# Protein content of human Capan-2 pancreatic adenocarcinoma cells [1-241 of 2411]

Capan-2 is a well-differentiated human pancreatic adenocarcinoma cell line established from a primary tumour. Cultured cells were lysed in urea buffer, and their proteins were trypsin-digested and measured without enrichment by label-free mass spectrometry.

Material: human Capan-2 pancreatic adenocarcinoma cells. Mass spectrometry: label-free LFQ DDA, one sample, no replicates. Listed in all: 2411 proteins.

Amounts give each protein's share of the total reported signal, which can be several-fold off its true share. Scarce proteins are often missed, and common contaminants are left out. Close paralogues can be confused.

1. KRT8 – Keratin, type II cytoskeletal 8 [P05787] [46000 ppm]
2. ACTB – Actin, cytoplasmic 1 [P60709] [38000 ppm]
3. PKM – Pyruvate kinase PKM [P14618] [23000 ppm]
4. KRT18 – Keratin, type I cytoskeletal 18 [P05783] [22000 ppm]
5. TGM2 – Protein-glutamine gamma-glutamyltransferase 2 [P21980] [22000 ppm]
6. GAPDH – Glyceraldehyde-3-phosphate dehydrogenase [P04406] [16000 ppm]
7. EEF1A1/EEF1A1P5 – Elongation factor 1-alpha 1 [P68104] [15000 ppm]
8. HSPA8 – Heat shock cognate 71 kDa protein [P11142] [14000 ppm]
9. TUBA1B – Tubulin alpha-1B chain [P68363] [12000 ppm]
10. ENO1 – Alpha-enolase [P06733] [12000 ppm]
11. HSP90AA1 – Heat shock protein HSP 90-alpha [P07900] [12000 ppm]
12. TUBB4B – Tubulin beta-4B chain [P68371] [12000 ppm]
13. KRT19 – Keratin, type I cytoskeletal 19 [P08727] [11000 ppm]
14. PPIA – Peptidyl-prolyl cis-trans isomerase A [P62937] [11000 ppm]
15. FLNB – Filamin-B [O75369] [11000 ppm]
16. ANXA2/ANXA2P2 – Annexin A2 [P07355] [10000 ppm]
17. LMNA – Prelamin-A/C [P02545] [8300 ppm]
18. ACTN4 – Alpha-actinin-4 [O43707] [7800 ppm]
19. H2BC9/H2BC18/H2BC13/… – Histone H2B type 1-H [Q93079] [7800 ppm]
20. PLEC – Plectin [Q15149] [7700 ppm]
21. ALDOA – Fructose-bisphosphate aldolase A [P04075] [7300 ppm]
22. AHNAK – Neuroblast differentiation-associated protein AHNAK [Q09666] [6500 ppm]
23. MYH9 – Myosin-9 [P35579] [6400 ppm]
24. HNRNPA2B1 – Heterogeneous nuclear ribonucleoproteins A2/B1 [P22626] [6200 ppm]
25. CFL1 – Cofilin-1 [P23528] [6000 ppm]
26. HSPA5 – Endoplasmic reticulum chaperone BiP [P11021] [5600 ppm]
27. HNRNPA1/HNRNPA1L2 – Heterogeneous nuclear ribonucleoprotein A1 [P09651] [5400 ppm]
28. TPI1 – Triosephosphate isomerase [P60174] [5200 ppm]
29. KRT7 – Keratin, type II cytoskeletal 7 [P08729] [5100 ppm]
30. H4C1 – Histone H4 [P62805] [5100 ppm]
31. YWHAZ – 14-3-3 protein zeta/delta [P63104] [4900 ppm]
32. H2AC14/H2AC12/H2AJ/… – Histone H2A type 1-J [Q99878] [4900 ppm]
33. EEF2 – Elongation factor 2 [P13639] [4700 ppm]
34. ANXA1 – Annexin A1 [P04083] [4600 ppm]
35. S100A6 – Protein S100-A6 [P06703] [4400 ppm]
36. FASN – Fatty acid synthase [P49327] [4400 ppm]
37. CSE1L – Exportin-2 [P55060] [4100 ppm]
38. PGK1 – Phosphoglycerate kinase 1 [P00558] [4100 ppm]
39. HNRNPK – Heterogeneous nuclear ribonucleoprotein K [P61978] [4100 ppm]
40. HSP90AB1 – Heat shock protein HSP 90-beta [P08238] [3900 ppm]
41. CALM1 – Calmodulin [E7EMB3] [3800 ppm]
42. HSPD1 – 60 kDa heat shock protein, mitochondrial [P10809] [3800 ppm]
43. TMSB4X – Thymosin beta-4 [P62328] [3700 ppm]
44. CLTC – Clathrin heavy chain 1 [Q00610] [3400 ppm]
45. PFN1 – Profilin-1 [P07737] [3400 ppm]
46. GSTP1 – Glutathione S-transferase P [P09211] [3400 ppm]
47. TPM3 – Tropomyosin alpha-3 chain [P06753] [3300 ppm]
48. NPM1 – Nucleophosmin [P06748] [3200 ppm]
49. MDH2 – Malate dehydrogenase, mitochondrial [P40926] [3200 ppm]
50. NCL – Nucleolin [P19338] [3100 ppm]
51. PDIA3 – Protein disulfide-isomerase A3 [P30101] [3000 ppm]
52. TKT – Transketolase [P29401] [3000 ppm]
53. PPIB – Peptidyl-prolyl cis-trans isomerase B [P23284] [3000 ppm]
54. HSP90B1 – Endoplasmin [P14625] [3000 ppm]
55. NME2 – Nucleoside diphosphate kinase B [P22392] [3000 ppm]
56. HSPA9 – Stress-70 protein, mitochondrial [P38646] [2900 ppm]
57. PDIA4 – Protein disulfide-isomerase A4 [P13667] [2900 ppm]
58. HSPA1A – Heat shock 70 kDa protein 1A/1B [P08107] [2700 ppm]
59. HMGB1 – High mobility group protein B1 [P09429] [2700 ppm]
60. FLNA – Filamin-A [P21333] [2600 ppm]
61. LDHA – L-lactate dehydrogenase A chain [P00338] [2600 ppm]
62. P4HB – Protein disulfide-isomerase [P07237] [2600 ppm]
63. PRDX1 – Peroxiredoxin-1 [Q06830] [2600 ppm]
64. HNRNPU – Heterogeneous nuclear ribonucleoprotein U [Q00839] [2600 ppm]
65. EIF4A1 – Eukaryotic initiation factor 4A-I [P60842] [2500 ppm]
66. HSPB1 – Heat shock protein beta-1 [P04792] [2500 ppm]
67. ATP5F1B – ATP synthase F(1) complex subunit beta, mitochondrial [P06576] [2400 ppm]
68. YWHAE – 14-3-3 protein epsilon [P62258] [2400 ppm]
69. ANXA3 – Annexin A3 [P12429] [2300 ppm]
70. EZR – Ezrin [P15311] [2300 ppm]
71. HNRNPC – Heterogeneous nuclear ribonucleoproteins C1/C2 [P07910] [2300 ppm]
72. RAN – GTP-binding nuclear protein Ran [P62826] [2300 ppm]
73. MYOF – Myoferlin [Q9NZM1] [2200 ppm]
74. SLC25A5 – ADP/ATP translocase 2 [P05141] [2200 ppm]
75. CALR – Calreticulin [P27797] [2200 ppm]
76. CTSD – Cathepsin D [P07339] [2200 ppm]
77. S100A11 – Protein S100-A11 [P31949] [2200 ppm]
78. PRDX6 – Peroxiredoxin-6 [P30041] [2100 ppm]
79. YWHAB – 14-3-3 protein beta/alpha [P31946] [2100 ppm]
80. RPL4 – Large ribosomal subunit protein uL4 [P36578] [2100 ppm]
81. HNRNPD – Heterogeneous nuclear ribonucleoprotein D0 [Q14103] [2100 ppm]
82. EEF1G – Elongation factor 1-gamma [P26641] [2100 ppm]
83. HSPE1 – 10 kDa heat shock protein, mitochondrial [P61604] [2000 ppm]
84. SNCG – Gamma-synuclein [O76070] [2000 ppm]
85. PARK7 – Parkinson disease protein 7 [Q99497] [2000 ppm]
86. CLIC1 – Chloride intracellular channel protein 1 [O00299] [1900 ppm]
87. RPLP2 – Large ribosomal subunit protein P2 [P05387] [1900 ppm]
88. EIF5A/EIF5AL1/EIF5A2 – Eukaryotic translation initiation factor 5A-1 [P63241] [1800 ppm]
89. CAP1 – Adenylyl cyclase-associated protein 1 [Q01518] [1800 ppm]
90. MSN – Moesin [P26038] [1800 ppm]
91. YBX1 – Y-box-binding protein 1 [P67809] [1800 ppm]
92. PGAM1 – Phosphoglycerate mutase 1 [P18669] [1700 ppm]
93. RPS8 – Small ribosomal subunit protein eS8 [P62241] [1700 ppm]
94. TUBB – Tubulin beta chain [P07437] [1700 ppm]
95. STIP1 – Stress-induced-phosphoprotein 1 [P31948] [1700 ppm]
96. AHCY – Adenosylhomocysteinase [P23526] [1600 ppm]
97. RPL6 – Large ribosomal subunit protein eL6 [Q02878] [1600 ppm]
98. TXN – Thioredoxin [P10599] [1600 ppm]
99. RACK1 – Small ribosomal subunit protein RACK1 [P63244] [1600 ppm]
100. IQGAP1 – Ras GTPase-activating-like protein IQGAP1 [P46940] [1600 ppm]
101. PTMA – Prothymosin alpha [P06454] [1600 ppm]
102. ATP5F1A – ATP synthase F(1) complex subunit alpha, mitochondrial [P25705] [1600 ppm]
103. MTHFD1 – C-1-tetrahydrofolate synthase, cytoplasmic [P11586] [1600 ppm]
104. DYNC1H1 – Cytoplasmic dynein 1 heavy chain 1 [Q14204] [1600 ppm]
105. UBA1 – Ubiquitin-like modifier-activating enzyme 1 [P22314] [1600 ppm]
106. TALDO1 – Transaldolase [P37837] [1600 ppm]
107. GDI2 – Rab GDP dissociation inhibitor beta [P50395] [1600 ppm]
108. RPS3 – Small ribosomal subunit protein uS3 [P23396] [1600 ppm]
109. GANAB – Neutral alpha-glucosidase AB [Q14697] [1600 ppm]
110. DHX9 – ATP-dependent RNA helicase A [Q08211] [1500 ppm]
111. PABPC1 – Polyadenylate-binding protein 1 [P11940] [1500 ppm]
112. EEF1D – Elongation factor 1-delta [P29692] [1500 ppm]
113. SFN – 14-3-3 protein sigma [P31947] [1500 ppm]
114. RPSA – Small ribosomal subunit protein uS2 [P08865] [1500 ppm]
115. PCNA – Proliferating cell nuclear antigen [P12004] [1500 ppm]
116. WDR1 – WD repeat-containing protein 1 [O75083] [1500 ppm]
117. HNRNPF – Heterogeneous nuclear ribonucleoprotein F [P52597] [1500 ppm]
118. COTL1 – Coactosin-like protein [Q14019] [1400 ppm]
119. RPS3A – Small ribosomal subunit protein eS1 [P61247] [1400 ppm]
120. SFPQ – Splicing factor, proline- and glutamine-rich [P23246] [1400 ppm]
121. MYL6 – Myosin light polypeptide 6 [P60660] [1400 ppm]
122. RPL3 – Large ribosomal subunit protein uL3 [P39023] [1400 ppm]
123. RPL7A – Large ribosomal subunit protein eL8 [P62424] [1400 ppm]
124. HSPH1 – Heat shock protein 105 kDa [Q92598] [1400 ppm]
125. PDLIM1 – PDZ and LIM domain protein 1 [O00151] [1400 ppm]
126. PPA1 – Inorganic pyrophosphatase [Q15181] [1400 ppm]
127. PTGES3 – Prostaglandin E synthase 3 [Q15185] [1400 ppm]
128. ATIC – Bifunctional purine biosynthesis protein ATIC [P31939] [1400 ppm]
129. TPM4 – Tropomyosin alpha-4 chain [P67936] [1400 ppm]
130. HNRNPL – Heterogeneous nuclear ribonucleoprotein L [P14866] [1300 ppm]
131. LMNB1 – Lamin-B1 [P20700] [1300 ppm]
132. NQO1 – NAD(P)H dehydrogenase [quinone] 1 [P15559] [1300 ppm]
133. CAPG – Macrophage-capping protein [P40121] [1300 ppm]
134. VCL – Vinculin [P18206] [1300 ppm]
135. SPTBN1 – Spectrin beta chain, non-erythrocytic 1 [Q01082] [1300 ppm]
136. SPTAN1 – Spectrin alpha chain, non-erythrocytic 1 [Q13813] [1300 ppm]
137. DDX5 – Probable ATP-dependent RNA helicase DDX5 [P17844] [1300 ppm]
138. PCBP1 – Poly(rC)-binding protein 1 [Q15365] [1300 ppm]
139. PA2G4 – Proliferation-associated protein 2G4 [Q9UQ80] [1200 ppm]
140. RPLP0/RPLP0P6 – Large ribosomal subunit protein uL10 [P05388] [1200 ppm]
141. TUBB8 – Tubulin beta-8 chain [Q3ZCM7] [1200 ppm]
142. TUFM – Elongation factor Tu, mitochondrial [P49411] [1200 ppm]
143. XRCC6 – X-ray repair cross-complementing protein 6 [P12956] [1200 ppm]
144. XRCC5 – X-ray repair cross-complementing protein 5 [P13010] [1200 ppm]
145. RPS27A/UBA52/UBB/… – Ubiquitin-ribosomal protein eS31 fusion protein [P62979] [1200 ppm]
146. HNRNPA3 – Heterogeneous nuclear ribonucleoprotein A3 [P51991] [1200 ppm]
147. RPL7 – Large ribosomal subunit protein uL30 [P18124] [1200 ppm]
148. SERPINH1 – Serpin H1 [P50454] [1200 ppm]
149. PTBP1 – Polypyrimidine tract-binding protein 1 [P26599] [1100 ppm]
150. VCP – Transitional endoplasmic reticulum ATPase [P55072] [1100 ppm]
151. MIF – Macrophage migration inhibitory factor [P14174] [1100 ppm]
152. SOD1 – Superoxide dismutase [Cu-Zn] [P00441] [1100 ppm]
153. NONO – Non-POU domain-containing octamer-binding protein [Q15233] [1100 ppm]
154. RPL12 – Large ribosomal subunit protein uL11 [P30050] [1100 ppm]
155. RPL18 – Large ribosomal subunit protein eL18 [Q07020] [1100 ppm]
156. PFKP – ATP-dependent 6-phosphofructokinase, platelet type [Q01813] [1100 ppm]
157. CCT2 – T-complex protein 1 subunit beta [P78371] [1100 ppm]
158. TAGLN2 – Transgelin-2 [P37802] [1100 ppm]
159. RPS4X – Small ribosomal subunit protein eS4, X isoform [P62701] [1100 ppm]
160. PDIA6 – Protein disulfide-isomerase A6 [Q15084] [1100 ppm]
161. RPS12 – Small ribosomal subunit protein eS12 [P25398] [1100 ppm]
162. RPL13 – Large ribosomal subunit protein eL13 [P26373] [1100 ppm]
163. CCT8 – T-complex protein 1 subunit theta [P50990] [1100 ppm]
164. ITGB1 – Integrin beta-1 [P05556] [1100 ppm]
165. MVP – Major vault protein [Q14764] [1000 ppm]
166. CTNND1 – Catenin delta-1 [O60716] [1000 ppm]
167. PRDX3 – Thioredoxin-dependent peroxide reductase, mitochondrial [P30048] [1000 ppm]
168. PRKDC – DNA-dependent protein kinase catalytic subunit [P78527] [1000 ppm]
169. HNRNPH1 – Heterogeneous nuclear ribonucleoprotein H [P31943] [1000 ppm]
170. EPRS1 – Bifunctional glutamate/proline--tRNA ligase [P07814] [1000 ppm]
171. RPL5 – Large ribosomal subunit protein uL18 [P46777] [1000 ppm]
172. TMSB10 – Thymosin beta-10 [P63313] [1000 ppm]
173. SET – Protein SET [Q01105] [1000 ppm]
174. EEF1B2 – Elongation factor 1-beta [P24534] [970 ppm]
175. GPI – Glucose-6-phosphate isomerase [P06744] [970 ppm]
176. HMGB2 – High mobility group protein B2 [P26583] [970 ppm]
177. RPL10A – Large ribosomal subunit protein uL1 [P62906] [970 ppm]
178. RPL27 – Large ribosomal subunit protein eL27 [P61353] [950 ppm]
179. HDGF – Hepatoma-derived growth factor [P51858] [940 ppm]
180. PGD – 6-phosphogluconate dehydrogenase, decarboxylating [P52209] [940 ppm]
181. CTTN – Src substrate cortactin [Q14247] [940 ppm]
182. FKBP4 – Peptidyl-prolyl cis-trans isomerase FKBP4 [Q02790] [930 ppm]
183. LRPPRC – Leucine-rich PPR motif-containing protein, mitochondrial [P42704] [930 ppm]
184. NPEPPS – Puromycin-sensitive aminopeptidase [P55786] [920 ppm]
185. TCP1 – T-complex protein 1 subunit alpha [P17987] [920 ppm]
186. IMPDH2 – Inosine-5'-monophosphate dehydrogenase 2 [P12268] [920 ppm]
187. H3C15/H3-4/H3-3A/… – Histone H3.2 [Q71DI3] [920 ppm]
188. SERPINB1 – Leukocyte elastase inhibitor [P30740] [920 ppm]
189. CCT3 – T-complex protein 1 subunit gamma [P49368] [910 ppm]
190. CTNNA1 – Catenin alpha-1 [P35221] [910 ppm]
191. HSPA4 – Heat shock 70 kDa protein 4 [P34932] [910 ppm]
192. HNRNPM – Heterogeneous nuclear ribonucleoprotein M [P52272] [910 ppm]
193. ARF1/ARF3 – ADP-ribosylation factor 1 [P84077] [910 ppm]
194. ACTN1 – Alpha-actinin-1 [P12814] [900 ppm]
195. DDX39B – Spliceosome RNA helicase DDX39B [Q13838] [900 ppm]
196. MATR3 – Matrin-3 [P43243] [890 ppm]
197. SYNCRIP – Heterogeneous nuclear ribonucleoprotein Q [O60506] [880 ppm]
198. KPNB1 – Importin subunit beta-1 [Q14974] [870 ppm]
199. PSAP – Prosaposin [P07602] [870 ppm]
200. TACSTD2 – Tumor-associated calcium signal transducer 2 [P09758] [870 ppm]
201. HINT1 – Adenosine 5'-monophosphoramidase HINT1 [P49773] [870 ppm]
202. SERPINB5 – Serpin B5 [P36952] [860 ppm]
203. LGALS1 – Galectin-1 [P09382] [860 ppm]
204. PSME1 – Proteasome activator complex subunit 1 [Q06323] [860 ppm]
205. PAICS – Bifunctional phosphoribosylaminoimidazole carboxylase/phosphoribosylaminoimidazole succinocarboxamide synthetase [P22234] [860 ppm]
206. S100A4 – Protein S100-A4 [P26447] [850 ppm]
207. MDH1 – Malate dehydrogenase, cytoplasmic [P40925] [850 ppm]
208. CCT5 – T-complex protein 1 subunit epsilon [P48643] [830 ppm]
209. PHB1 – Prohibitin 1 [P35232] [830 ppm]
210. RPS9 – Small ribosomal subunit protein uS4 [P46781] [830 ppm]
211. ERO1A – ERO1-like protein alpha [Q96HE7] [820 ppm]
212. S100A10 – Protein S100-A10 [P60903] [820 ppm]
213. GLUD1/GLUD2 – Glutamate dehydrogenase 1, mitochondrial [P00367] [810 ppm]
214. SND1 – Staphylococcal nuclease domain-containing protein 1 [Q7KZF4] [810 ppm]
215. ACLY – ATP-citrate synthase [P53396] [810 ppm]
216. FUS – RNA-binding protein FUS [P35637] [810 ppm]
217. HYOU1 – Hypoxia up-regulated protein 1 [Q9Y4L1] [800 ppm]
218. NUMA1 – Nuclear mitotic apparatus protein 1 [Q14980] [800 ppm]
219. PSMD2 – 26S proteasome non-ATPase regulatory subunit 2 [Q13200] [800 ppm]
220. H2BC17/H2BC26/H2BC21/… – Histone H2B type 1-O [P23527] [790 ppm]
221. DSTN – Destrin [P60981] [790 ppm]
222. PRDX5 – Peroxiredoxin-5, mitochondrial [P30044] [790 ppm]
223. FDPS – Farnesyl pyrophosphate synthase [P14324] [780 ppm]
224. HADHA – Trifunctional enzyme subunit alpha, mitochondrial [P40939] [780 ppm]
225. YWHAQ – 14-3-3 protein theta [P27348] [780 ppm]
226. RNH1 – Ribonuclease inhibitor [P13489] [770 ppm]
227. CD59 – CD59 glycoprotein [P13987] [770 ppm]
228. RBMX – RNA-binding motif protein, X chromosome [P38159] [770 ppm]
229. G3BP1 – Ras GTPase-activating protein-binding protein 1 [Q13283] [770 ppm]
230. PSMA1 – Proteasome subunit alpha type-1 [P25786] [760 ppm]
231. CCT6A – T-complex protein 1 subunit zeta [P40227] [740 ppm]
232. VDAC1 – Non-selective voltage-gated ion channel VDAC1 [P21796] [740 ppm]
233. CRABP2 – Cellular retinoic acid-binding protein 2 [P29373] [740 ppm]
234. LGALS3 – Galectin-3 [P17931] [740 ppm]
235. CAPZB – F-actin-capping protein subunit beta [P47756] [730 ppm]
236. NCEH1 – Neutral cholesterol ester hydrolase 1 [Q6PIU2] [730 ppm]
237. ANP32A – Acidic leucine-rich nuclear phosphoprotein 32 family member A [P39687] [720 ppm]
238. IDH1 – Isocitrate dehydrogenase [NADP] cytoplasmic [O75874] [720 ppm]
239. RPN1 – Dolichyl-diphosphooligosaccharide--protein glycosyltransferase subunit 1 [P04843] [720 ppm]
240. PDCD6IP – Programmed cell death 6-interacting protein [Q8WUM4] [710 ppm]
241. EIF2S3/EIF2S3B – Eukaryotic translation initiation factor 2 subunit 3 [P41091] [700 ppm]

Keratin 8 is the most abundant protein, with keratins 18, 19 and 7 also high, consistent with a differentiated ductal epithelial line. Transglutaminase 2 ranks unusually high, close to keratin 18.